Oga – Protein O-GlcNAcase in Rattus norvegicus

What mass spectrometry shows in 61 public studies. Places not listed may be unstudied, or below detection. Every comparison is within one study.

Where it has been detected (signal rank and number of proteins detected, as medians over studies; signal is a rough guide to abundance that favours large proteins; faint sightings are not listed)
cortical neurons  no. 510 of 4700 (1 study)
INS-1 832/13 cells  no. 560 of 3200 (1 study)
medial prefrontal cortex  no. 680 of 4500 (1 study)
heart primordium  no. 980 of 7200 (1 study)
frontal cortex  no. 890 of 5800 (2 studies, 620 to 1200)
primitive heart tube  no. 1200 of 7100 (1 study)
INS-1 cells  no. 1100 of 5000 (1 study)
trigeminal ganglion  no. 1100 of 4800 (1 study)
PC12 cells  no. 1000 of 3600 (3 studies, 560 to 1000)
cerebellar white matter  no. 1300 of 4900 (1 study)
medial amygdala  no. 1300 of 4500 (1 study)
neurointermediate lobe of pituitary  no. 1600 of 7000 (1 study)
thymus  no. 1200 of 3800 (1 study)
hippocampus  no. 1300 of 4400 (9 studies, middle half 1200 to 1800)
nucleus accumbens  no. 1600 of 5900 (2 studies, 730 to 2400)
brain  no. 1100 of 3000 (6 studies, 380 to 2300)
spinal cord  no. 1600 of 5500 (4 studies, 1100 to 4000)
NR8383 cells  no. 1700 of 6000 (1 study)
INS-1E cells  no. 1700 of 6300 (2 studies, 1400 to 2000)
cerebellum molecular layer  no. 1600 of 5100 (1 study)
neocortex  no. 1300 of 3300 (1 study)
lateral septum  no. 1400 of 3800 (1 study)
cardiomyocytes  no. 1500 of 4200 (2 studies)
cultured neuronal cells  no. 1900 of 6300 (1 study)
astrocytes  no. 1500 of 3700 (1 study)
cardiac fibroblasts  no. 1300 of 2800 (1 study)
cerebral cortex  no. 1600 of 3900 (1 study)
RCS cells  no. 1500 of 3400 (1 study)
oligodendrocyte precursor cells  no. 1500 of 3400 (1 study)
lung  no. 1900 of 5100 (3 studies, 1700 to 2300)
heart ventricle  no. 1300 of 2100 (1 study)
spleen  no. 1500 of 2600 (1 study)
kidney  no. 2200 of 5100 (5 studies, 1700 to 3300)
ovary  no. 1500 of 2400 (1 study)
R28 cells  no. 2100 of 4200 (1 study)
testis  no. 1800 of 2900 (3 studies, 1700 to 2100)
heart left ventricle  no. 2000 of 3600 (2 studies, 1900 to 2100)
heart  no. 2300 of 4500 (6 studies, 1200 to 2600)
skeletal muscle  no. 2400 of 3400 (1 study)
kidney tubules  no. 3600 of 5900 (1 study)

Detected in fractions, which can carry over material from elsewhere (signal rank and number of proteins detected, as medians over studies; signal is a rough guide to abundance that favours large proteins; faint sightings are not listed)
cultured neurons, membranes  no. 320 of 2300 (1 study)
frontal cortex, synaptosomes  no. 850 of 6700 (1 study)
INS-1E cells, cytoplasm  no. 1100 of 6800 (1 study)

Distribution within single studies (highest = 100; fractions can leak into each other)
brain 100, spleen 33, testis 30, kidney 28, down to skeletal muscle 16
angiotumoroids 100, microvascular fragment spheroids 45, tumor cell spheroids 42
fractions of INS-1E cells: cytoplasm 100, whole 38, nucleus 5, membranes 3

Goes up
angiotumoroid (tumor cells plus microvascular fragments) vs tumor cell spheroid [angiotumoroids of primary rat breast tumor cells co-cultured with adipose-derived microvascular fragments in low-attachment culture vs spheroids of primary rat breast tumor cells grown in low-attachment culture]: 2.3× (n=4)
angiotumoroid (tumor cells plus microvascular fragments) vs microvascular fragment spheroid [angiotumoroids of primary rat breast tumor cells co-cultured with adipose-derived microvascular fragments in low-attachment culture vs spheroids of rat adipose-derived microvascular fragments grown in low-attachment culture]: 2.2× (n=4)

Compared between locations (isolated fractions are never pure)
cytoplasm vs total lysate [Rattus norvegicus INS-1E cells]: 2.1× higher (n=3)
membrane fraction vs total lysate [Rattus norvegicus INS-1E cells]: 16× lower (n=3)
nucleus vs total lysate [Rattus norvegicus INS-1E cells]: 8.2× lower (n=3)
liver vs brain [Rattus norvegicus]: 6× lower (n=8, technical repeats)